## Arabidopsis seedling proteasomes purified through tagged regulatory subunit RPT4a with ATP, against an untagged control

RPT4a is one of two Arabidopsis paralogs of the AAA-ATPase RPT4 in the base of the proteasome regulatory particle (RP). Proteasomes were affinity-purified from whole seedlings through tagged RPT4a and compared with the same procedure on untagged Col-0 seedlings. ATP was included to keep the RP bound to the core protease (CP).

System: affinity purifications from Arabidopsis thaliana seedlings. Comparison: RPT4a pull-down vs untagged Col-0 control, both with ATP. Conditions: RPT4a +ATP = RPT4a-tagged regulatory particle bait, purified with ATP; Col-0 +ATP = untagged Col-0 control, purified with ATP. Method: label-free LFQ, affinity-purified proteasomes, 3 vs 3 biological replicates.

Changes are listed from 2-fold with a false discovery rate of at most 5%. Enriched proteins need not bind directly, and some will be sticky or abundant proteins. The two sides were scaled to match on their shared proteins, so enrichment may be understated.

Of 350 proteins tested, 52 were enriched.

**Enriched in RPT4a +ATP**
RPN2B (26S proteasome non-ATPase regulatory subunit 1 homolog B) [Q9MAT0]  530-fold, 3/3 agree
RPN2A (26S proteasome non-ATPase regulatory subunit 1 homolog A) [O48844]  290-fold, 3/3 agree
RPN8A (26S proteasome non-ATPase regulatory subunit 7 homolog A) [O24412]  270-fold, 3/3 agree
PBD1 (Proteasome subunit beta type-2-A) [O23714]  260-fold, 3/3 agree
RPN9A (26S proteasome non-ATPase regulatory subunit 13 homolog A) [Q8RWF0]  250-fold, 3/3 agree
RPT3 (26S proteasome regulatory subunit 6B homolog) [Q9SEI4]  200-fold, 3/3 agree
RPN10 (26S proteasome non-ATPase regulatory subunit 4 homolog) [P55034]  180-fold, 3/3 agree
RPT6A (26S proteasome regulatory subunit 8 homolog A) [Q9C5U3]  180-fold, 3/3 agree
RPT1A (26S proteasome regulatory subunit 7 homolog A) [Q9SSB5]  170-fold, 3/3 agree
RPN11 (26S proteasome non-ATPase regulatory subunit 14 homolog) [Q9LT08]  170-fold, 3/3 agree
RPN6 (26S proteasome non-ATPase regulatory subunit 11 homolog) [Q9LP45]  170-fold, 3/3 agree
PBB1 (Proteasome subunit beta type-7-A) [O23710]  160-fold, 3/3 agree
RPN1A (26S proteasome non-ATPase regulatory subunit 2 homolog A) [Q9SIV2]  160-fold, 3/3 agree
PAA2 (Proteasome subunit alpha type-6-B) [O81147]  160-fold, 3/3 agree
RPN3A (26S proteasome non-ATPase regulatory subunit 3 homolog A) [Q9LNU4]  140-fold, 3/3 agree
RPN7 (26S proteasome non-ATPase regulatory subunit 6 homolog) [Q93Y35]  130-fold, 3/3 agree
PAG1 (Proteasome subunit alpha type-3) [O23715]  130-fold, 3/3 agree
RPT5A (26S proteasome regulatory subunit 6A homolog A) [Q9SEI2]  120-fold, 3/3 agree
PBD2 (Proteasome subunit beta type-2-B) [O24633]  110-fold, 3/3 agree
RPT4A (26S proteasome regulatory subunit 10B homolog A) [Q9SEI3]  110-fold, 3/3 agree
PAA1 (Proteasome subunit alpha type-6-A) [O81146]  110-fold, 3/3 agree
RPN12A (26S proteasome non-ATPase regulatory subunit 8 homolog A) [Q9SGW3]  110-fold, 3/3 agree
PBA1 (Proteasome subunit beta type-6) [Q8LD27]  100-fold, 3/3 agree
PBE1 (Proteasome subunit beta type-5-A) [O23717]  99-fold, 3/3 agree
RPN5A (26S proteasome non-ATPase regulatory subunit 12 homolog A) [Q9FIB6]  96-fold, 3/3 agree
RPT5B (26S proteasome regulatory subunit 6A homolog B) [O04019]  91-fold, 3/3 agree
PAB1 (Proteasome subunit alpha type-2-A) [O23708]  85-fold, 3/3 agree
PBF1 (Proteasome subunit beta type-1) [P42742]  73-fold, 3/3 agree
PAB2 (Proteasome subunit alpha type-2-B) [Q8L4A7]  58-fold, 3/3 agree
PBG1 (Proteasome subunit beta type-4) [Q7DLR9]  58-fold, 3/3 agree
PAC1 (Proteasome subunit alpha type-4-A) [O81148]  45-fold, 3/3 agree
RPN1B (26S proteasome non-ATPase regulatory subunit 2 homolog B) [Q6XJG8]  12-fold, 3/3 agree
PAD1 (Proteasome subunit alpha type-7-A) [P30186]  12-fold, 3/3 agree
PAF2 (Proteasome subunit alpha type-1-B) [O23712]  8.9-fold, 3/3 agree
RPT2B (26S proteasome regulatory subunit 4 homolog B) [Q9SL67]  8-fold, 3/3 agree
PBC1 (Proteasome subunit beta type-3-A) [Q9XI05]  7-fold, 3/3 agree
PAE2 (Proteasome subunit alpha type-5-B) [Q42134]  6.9-fold, 3/3 agree
PAE1 (Proteasome subunit alpha type-5-A) [O81149]  5.8-fold, 3/3 agree
RPT2A (26S proteasome regulatory subunit 4 homolog A) [Q9SZD4]  4.6-fold, 3/3 agree

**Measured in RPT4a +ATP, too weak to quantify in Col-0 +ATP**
RPT6B (26S proteasome regulatory subunit 8 homolog B) [Q94BQ2]  3/3 replicates
RPN3B (26S proteasome non-ATPase regulatory subunit 3 homolog B) [Q9LQR8]  3/3 replicates
AT3G15180 (ARM repeat superfamily protein)  3/3 replicates
RPN9B (26S proteasome non-ATPase regulatory subunit 13 homolog B) [Q8GYA6]  3/3 replicates
At5g57950 (26S proteasome regulatory subunit, putative) [AT5G57950]  3/3 replicates
RPN8B (26S proteasome non-ATPase regulatory subunit 7 homolog B) [Q9C774]  3/3 replicates
PBE2 (Proteasome subunit beta type-5-B) [Q9LIP2]  3/3 replicates
PAD2 (Proteasome subunit alpha type-7-B) [O24616]  3/3 replicates
At2g26780 (ARM repeat superfamily protein) [AT2G26780]  3/3 replicates
PA200 (Proteasome activator subunit 4) [F4JC97]  3/3 replicates
At5g66420 (AT5g66420/K1F13_7) [AT5G66420]  3/3 replicates
DSK2B/DSK2A (Ubiquitin domain-containing protein DSK2b) [Q9SII8]  3/3 replicates
SCL9 (Scarecrow-like protein 9) [O80933]  3/3 replicates

With ATP present, core protease subunits are enriched nearly as strongly as regulatory particle subunits, which fits co-purification of the whole 26S particle. The CP capping protein PA200 and the ubiquitin receptor shuttle DSK2 were detected only with the bait.